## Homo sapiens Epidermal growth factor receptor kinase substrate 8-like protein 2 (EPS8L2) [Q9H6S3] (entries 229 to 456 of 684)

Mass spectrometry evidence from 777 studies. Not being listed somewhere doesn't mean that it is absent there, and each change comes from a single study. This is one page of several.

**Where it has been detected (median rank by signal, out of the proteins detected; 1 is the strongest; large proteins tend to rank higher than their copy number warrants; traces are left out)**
  gingival crevicular fluid (Homo sapiens with microbial community)  no. 1000 of 2500 (1 study)
  BJ-5ta cells  no. 1700 of 6400 (1 study)
  22Rv1 cells  no. 1500 of 5100 (8 studies, middle half 970 to 1800)
  BT-474 cells  no. 1600 of 5800 (4 studies, 1300 to 2200)
  SW480 and SW620 cells  no. 1300 of 3700 (1 study)
  nasal epithelium ALI culture  no. 1400 of 4300 (1 study)
  ACH-3P cells  no. 1100 of 2600 (1 study)
  pancreatic tumor  no. 1900 of 7600 (3 studies, 1800 to 3300)
  nasal epithelium ALI culture (Homo sapiens with Severe acute respiratory syndrome coronavirus 2)  no. 1400 of 4300 (1 study)
  liver  no. 1500 of 4700 (21 studies, middle half 1200 to 1800)
  A1847 cells  no. 1400 of 4400 (1 study)
  OE33 cells  no. 1500 of 4600 (2 studies, 1200 to 1700)
  TT cells  no. 2000 of 8100 (1 study)
  maternal-fetal contact region  no. 780 of 1200 (1 study)
  pancreatic islets  no. 1500 of 4700 (3 studies, 950 to 1600)
  HFFF-TERT fibroblasts (Homo sapiens with human cytomegalovirus)  no. 1700 of 5800 (1 study)
  NCI-H929 cells  no. 2100 of 8500 (1 study)
  LM2 cells  no. 2000 of 7400 (1 study)
  induced hepatocytes  no. 1700 of 5900 (1 study)
  N/TERT-1 keratinocytes  no. 1900 of 6900 (1 study)
  HK-2 cells  no. 1600 of 4600 (2 studies, 910 to 2200)
  bladder cancer cell lines  no. 1600 of 4900 (1 study)
  U2OS cells  no. 1900 of 6400 (13 studies, middle half 1500 to 2400)
  HCT-15 cells  no. 1800 of 5900 (2 studies, 930 to 2600)
  EA.hy926 cells  no. 2100 of 7900 (2 studies, 1800 to 2300)
  A549-ACE2 cells (Homo sapiens with Severe acute respiratory syndrome-related coronavirus)  no. 1800 of 5700 (1 study)
  choroid plexus organoids  no. 1800 of 6300 (1 study)
  terminal ileum  no. 910 of 1500 (1 study)
  pancreatic stellate cells  no. 1500 of 4200 (1 study)
  HPDE cells  no. 1200 of 2500 (1 study)
  prostate  no. 1600 of 4700 (2 studies, 1500 to 1800)
  HGEK-16 gingival keratinocytes (Homo sapiens with Aggregatibacter aphrophilus with Aggregatibacter actinomycetemcomitans)  no. 1400 of 3300 (1 study)
  mammary xenograft tumor (Homo sapiens with Mus musculus)  no. 2200 of 8100 (1 study)
  prostate cancer cells  no. 2200 of 8400 (2 studies, 550 to 3900)
  Panc-1 cells  no. 1800 of 5900 (7 studies, 1000 to 2700)
  OVCAR-8 cells  no. 1900 of 6300 (2 studies, 1000 to 2800)
  cultured cancer cells  no. 2200 of 8300 (1 study)
  fibroblasts  no. 2000 of 6800 (5 studies, 1200 to 5000)
  triple-negative breast cancer cells  no. 1200 of 2300 (1 study)
  air-liquid interface bronchial epithelial cultures (Homo sapiens with Rhinovirus C)  no. 1100 of 1900 (1 study)
  UPMM2 cells  no. 1300 of 3000 (1 study)
  HGEK-16 gingival keratinocytes  no. 1400 of 3100 (1 study)
  sperm  no. 1700 of 4500 (4 studies, 1200 to 2000)
  HFFF-TERT fibroblasts (Homo sapiens with Human betaherpesvirus 5)  no. 2100 of 7000 (2 studies, 1900 to 2300)
  lung airway cells  no. 950 of 1500 (1 study)
  HCC1937 cells  no. 1600 of 4100 (1 study)
  skin fibroblasts  no. 1600 of 4100 (9 studies, middle half 1300 to 1600)
  cancer-associated fibroblasts  no. 2000 of 6700 (2 studies, 1600 to 2500)
  LNCaP cells  no. 2000 of 6100 (6 studies, 1000 to 3300)
  C3A cells  no. 1500 of 3400 (1 study)
  BJ fibroblasts  no. 1300 of 2500 (1 study)
  colon cancer cells  no. 2000 of 6100 (1 study)
  C-28/I2 cells  no. 1600 of 3800 (1 study)
  bile duct  no. 1700 of 4600 (1 study)
  dermal fibroblasts  no. 1900 of 5700 (9 studies, middle half 1500 to 2600)
  hCMEC/D3 cells  no. 1900 of 5500 (2 studies, 1800 to 2000)
  low-grade serous ovarian cancer cells  no. 1500 of 3400 (1 study)
  lentoid bodies  no. 2400 of 8700 (1 study)
  SW620 cells  no. 2100 of 6500 (5 studies, 890 to 2400)
  oral squamous cell carcinoma  no. 1700 of 4600 (1 study)
  SK-HEP-1 cells  no. 1600 of 3600 (1 study)
  nasal mucosa  no. 1600 of 4000 (1 study)
  HGEK-16 gingival keratinocytes (Homo sapiens with Aggregatibacter aphrophilus)  no. 1500 of 3300 (1 study)
  bone marrow stromal stem cells  no. 1600 of 3700 (1 study)
  colon mucosa  no. 1600 of 3700 (4 studies, 1400 to 2300)
  Huh7 cells (Homo sapiens with SARS coronavirus)  no. 2100 of 6500 (1 study)
  tumor interstitial fluid  no. 1200 of 2200 (1 study)
  stratum corneum  no. 1600 of 3500 (1 study)
  VCaP cells  no. 2100 of 6300 (2 studies, 1700 to 2500)
  lung tumor  no. 1800 of 4700 (5 studies, 1500 to 3400)
  HFFF2 cells (Homo sapiens with Human betaherpesvirus 5)  no. 2200 of 6800 (1 study)
  liver sinusoidal endothelial cells  no. 2200 of 6800 (1 study)
  PSN1 cells  no. 2500 of 8900 (1 study)
  mesenchymal stem cells  no. 2100 of 6300 (3 studies, 1600 to 2900)
  aortic smooth muscle cells  no. 1900 of 5300 (1 study)
  hTERT RPE-1 cells  no. 2300 of 7100 (3 studies, 1500 to 3400)
  EBC-1 cells  no. 2300 of 7100 (1 study)
  rectal cancer  no. 1700 of 4000 (1 study)
  SaOS-2 cells  no. 2300 of 7000 (1 study)
  MIA PaCa-2 cells  no. 2100 of 6100 (9 studies, middle half 1700 to 3500)
  intestine  no. 1300 of 2400 (2 studies, 1200 to 1500)
  glomerulus  no. 1200 of 1900 (3 studies, 1100 to 1400)
  HGEK-16 gingival keratinocytes (Homo sapiens with Aggregatibacter actinomycetemcomitans)  no. 1600 of 3300 (1 study)
  kidney organoids  no. 1700 of 3800 (2 studies, 1100 to 2300)
  urinary bladder  no. 1500 of 3100 (2 studies, 700 to 2300)
  synovial membrane  no. 2300 of 7000 (1 study)
  lung adenocarcinoma cells  no. 2300 of 7100 (2 studies, 1100 to 3500)
  stem cell-derived islets  no. 1900 of 4700 (1 study)
  proximal tubular epithelial cells  no. 2200 of 6400 (1 study)
  trophectoderm-like cells  no. 2600 of 8600 (1 study)
  KMS-34 cells  no. 1900 of 4700 (1 study)
  endometrium  no. 1800 of 4000 (1 study)
  HepaRG cells  no. 1300 of 2200 (3 studies, 1100 to 1500)
  cardiac fibroblasts  no. 1800 of 3900 (1 study)
  Huh1 cells  no. 2200 of 5900 (2 studies, 2100 to 2200)
  breast cell lines  no. 1400 of 2300 (1 study)
  head and neck squamous cell carcinoma tumor  no. 2800 of 9200 (1 study)
  SGBS preadipocytes  no. 1500 of 2600 (1 study)
  Huh7 cells (Homo sapiens with MERS coronavirus)  no. 2400 of 6900 (1 study)
  cerebellum  no. 1700 of 3300 (3 studies, 1600 to 1700)
  A375 cells  no. 2300 of 6000 (4 studies, 1600 to 3100)
  hepatic progenitor cells  no. 1700 of 3400 (1 study)
  SW48 cells  no. 1700 of 3400 (1 study)
  skin tumor  no. 2400 of 6500 (1 study)
  colon  no. 2000 of 4400 (4 studies, 1300 to 2800)
  UPMM3 cells  no. 1800 of 3200 (1 study)
  astrocytes  no. 2000 of 4000 (3 studies, 760 to 3400)
  foreskin fibroblasts  no. 2600 of 7200 (1 study)
  exocrine pancreas parenchyma  no. 2400 of 5900 (1 study)
  anus  no. 1600 of 2600 (1 study)
  HBLAK cells  no. 1500 of 2400 (1 study)
  breast  no. 2500 of 6600 (2 studies, 1300 to 3800)
  RPE1 cells  no. 2100 of 4300 (2 studies, 1600 to 2600)
  placental villi  no. 1800 of 3200 (1 study)
  skeletal muscle myotubes  no. 1900 of 3400 (2 studies, 1700 to 2100)
  H1944 cells  no. 1700 of 2700 (1 study)
  Purkinje cells  no. 1900 of 3400 (1 study)
  placental villi (Homo sapiens with Zika virus)  no. 1800 of 3200 (1 study)
  thyroid gland  no. 2100 of 4100 (2 studies)
  tonsil  no. 2300 of 5000 (1 study)
  WI-38 cells  no. 1700 of 2500 (1 study)
  brown adipocytes  no. 1800 of 3100 (1 study)
  melanoma  no. 2600 of 6100 (2 studies, 2100 to 3100)
  HFF-1 cells  no. 2400 of 5400 (3 studies, 980 to 3600)
  epithelial cells  no. 1800 of 2900 (1 study)
  MCF7-TR cells  no. 1900 of 3100 (1 study)
  1BR3-hTERT cells  no. 2900 of 7400 (1 study)
  myoblasts  no. 2000 of 3400 (1 study)
  hepatic stellate cells  no. 2700 of 6400 (1 study)
  HT-1080 cells  no. 2800 of 6600 (4 studies, 2200 to 3600)
  hESC-derived organoids  no. 2900 of 7200 (1 study)
  colorectal tumor  no. 2200 of 4000 (5 studies, 1700 to 3000)
  BT-549 cells  no. 2700 of 5900 (2 studies, 2100 to 3400)
  myoblasts (Homo sapiens with Zika virus)  no. 2100 of 3300 (1 study)
  fibroblasts (Homo sapiens with Murine respirovirus)  no. 3100 of 7300 (1 study)
  dental pulp stem cells  no. 2400 of 4400 (1 study)
  MRC-5 cells  no. 2800 of 5900 (1 study)
  PNT1A cells  no. 2700 of 5300 (1 study)
  coronary artery smooth muscle cells  no. 2300 of 3700 (2 studies)
  SK-MEL-28 cells  no. 4000 of 11000 (1 study)
  glioblastoma  no. 3500 of 8300 (2 studies, 2800 to 4200)
  soleus muscle  no. 2900 of 5800 (1 study)
  MelJuso cells  no. 2300 of 3400 (1 study)
  GAMG cells  no. 3300 of 7000 (2 studies, 2800 to 3700)
  MRC-5 cells (Homo sapiens with Simian adenovirus Y25 with Severe acute respiratory syndrome coronavirus 2)  no. 3000 of 5900 (1 study)
  RKO cells  no. 3400 of 7400 (1 study)
  pancreatic stroma  no. 2900 of 5300 (1 study)
  anterior lens capsule  no. 2900 of 5500 (1 study)
  AC16 cells  no. 3200 of 6500 (2 studies, 3100 to 3200)
  CuFi-5 cells  no. 2400 of 3700 (1 study)
  retinal pigment epithelium  no. 3400 of 7100 (1 study)
  granulosa cells  no. 2900 of 5200 (2 studies, 2500 to 3300)
  SK-MEL-147 cells  no. 3600 of 8000 (1 study)
  KYSE-270 cells  no. 3700 of 8300 (1 study)
  HFFF-TERT fibroblasts  no. 3400 of 6900 (2 studies, 3400 to 3500)
  HFFF-TERT fibroblasts (Homo sapiens with Vaccinia virus)  no. 3500 of 6900 (2 studies, 3200 to 3700)
  LX-2 cells  no. 3600 of 7300 (2 studies, 3000 to 4100)
  ChiPS4 cells  no. 2600 of 3900 (1 study)
  pericytes (Homo sapiens with Human immunodeficiency virus 1 with Severe acute respiratory syndrome coronavirus 2)  no. 3400 of 6500 (1 study)
  HFF-1 cells (Homo sapiens with Human betaherpesvirus 5)  no. 3000 of 5100 (1 study)
  PEO1 cells  no. 3400 of 6300 (1 study)
  cultured adipocytes  no. 3300 of 6000 (1 study)
  iPSC-derived retinal pigment epithelium  no. 3800 of 7600 (1 study)
  Merkel cell carcinoma xenograft tumor (Homo sapiens with Mus musculus)  no. 4500 of 11000 (1 study)
  carotid atherosclerotic plaque  no. 2900 of 4400 (1 study)
  astrocytes (Homo sapiens with Severe acute respiratory syndrome coronavirus 2)  no. 3300 of 5600 (1 study)
  pericytes (Homo sapiens with Severe acute respiratory syndrome coronavirus 2)  no. 3600 of 6500 (1 study)
  HEK293 cells  no. 3700 of 7000 (12 studies, middle half 2700 to 4900)
  QBI-293 cells  no. 3700 of 7000 (1 study)
  adrenal gland  no. 3700 of 6900 (2 studies, 3100 to 4400)
  AC16 cells (Homo sapiens with Severe acute respiratory syndrome coronavirus 2)  no. 3000 of 4400 (1 study)
  pericytes  no. 3600 of 6500 (1 study)
  cardiac endothelial cells  no. 4200 of 8400 (1 study)
  astrocytes (Homo sapiens with Human immunodeficiency virus 1 with Severe acute respiratory syndrome coronavirus 2)  no. 3400 of 5600 (1 study)
  U-87 MG cells  no. 4000 of 7400 (1 study)
  cholangiocytes  no. 4100 of 7500 (1 study)
  KM12 cells  no. 3900 of 6700 (1 study)
  iPSC-derived endothelial cells  no. 3900 of 6700 (1 study)
  IMR-90 cells  no. 4100 of 7500 (1 study)
  embryoid bodies  no. 4100 of 7200 (1 study)
  myotubes  no. 3300 of 4800 (1 study)
  iPSC-derived cardiomyocytes  no. 3900 of 6500 (3 studies, 1700 to 5900)
  embryonic stem cells  no. 4400 of 8100 (4 studies, 3000 to 6100)
  induced pluripotent stem cells  no. 4400 of 7600 (4 studies, 3300 to 5500)
  fibroblasts (Homo sapiens with Human betaherpesvirus 5)  no. 4200 of 6900 (1 study)
  iPSC-derived cardiac cells  no. 4200 of 6800 (1 study)
  microglia  no. 4400 of 7200 (1 study)
  Hs 578T cells  no. 4000 of 5800 (1 study)
  DKFZ-BT66 cells  no. 4000 of 5700 (1 study)
  germinal vesicle oocytes  no. 4100 of 6000 (1 study)
  TIG-3 cells  no. 4400 of 6700 (1 study)
  RC-K8 cells  no. 4900 of 7800 (1 study)
  thoracic aorta  no. 4500 of 6800 (1 study)
  NCI-H1975 cells  no. 4900 of 7900 (1 study)
  BLM cells  no. 4900 of 7700 (1 study)
  OCI-Ly1 cells  no. 5000 of 7900 (1 study)
  fibroblasts (Homo sapiens with human cytomegalovirus)  no. 4600 of 6600 (1 study)
  prefrontal cortex  no. 5300 of 8500 (1 study)
  valve interstitial cells  no. 5000 of 7600 (1 study)
  KM12C cells  no. 4700 of 6800 (1 study)
  kidney endothelial cells  no. 5400 of 8500 (1 study)
  liver endothelial cells  no. 5500 of 8400 (1 study)
  LP-1 cells  no. 5400 of 8100 (1 study)

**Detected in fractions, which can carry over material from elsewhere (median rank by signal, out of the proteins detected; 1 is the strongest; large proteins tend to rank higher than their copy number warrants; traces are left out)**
  Capan-2 cells, culture medium  no. 15 of 560 (1 study)
  amniotic fluid, extracellular vesicles  no. 62 of 3400 (3 studies, 57 to 160)
  nasal epithelial cells, mucus  no. 160 of 4000 (1 study)
  MCF10A cells, extracellular vesicles  no. 100 of 1300 (2 studies, 90 to 120)
  bronchial epithelial cells, mucus  no. 180 of 4000 (1 study)
  Caco-2 cells, extracellular vesicles  no. 170 of 1700 (1 study)
  urine, extracellular vesicles  no. 190 of 1300 (10 studies, middle half 120 to 230)
  AGS cells, extracellular vesicles (Homo sapiens with Helicobacter pylori)  no. 240 of 1600 (1 study)
  bronchoalveolar lavage fluid, depleted of abundant proteins  no. 220 of 1200 (2 studies, 140 to 300)
  AGS cells, extracellular vesicles  no. 250 of 1400 (1 study)
  Caco-2 cells, membranes  no. 340 of 2600 (1 study)
  MDA-MB-231 cells, sheddome supernatant  no. 420 of 2100 (1 study)
  seminal plasma, extracellular vesicles  no. 440 of 2200 (1 study)
  SK-BR-3 cells, membranes  no. 480 of 2500 (1 study)
  PNT2 cells, membranes  no. 570 of 3000 (1 study)
  MDA-MB-231 cells, nucleus  no. 720 of 4600 (1 study)
  NCI-H358 cells in decellularized lung scaffold, extracellular matrix extract (Homo sapiens with Rattus norvegicus)  no. 590 of 3000 (1 study)
  MDA-MB-231 cells, cytosol  no. 760 of 4200 (1 study)
  MCF7 cells, extracellular vesicles  no. 620 of 2600 (1 study)
  COLO 205 cells, extracellular vesicles  no. 610 of 2100 (1 study)
  DOK cells, migrasomes  no. 640 of 2300 (1 study)
  MDA-MB-231 cells, culture medium  no. 780 of 3000 (1 study)
  N/TERT keratinocytes, cell surface  no. 790 of 2800 (1 study)
  A549 cells, early endosomes (Homo sapiens with Influenza A virus)  no. 1300 of 7400 (1 study)
  LS1034 cells, culture medium  no. 1200 of 5700 (1 study)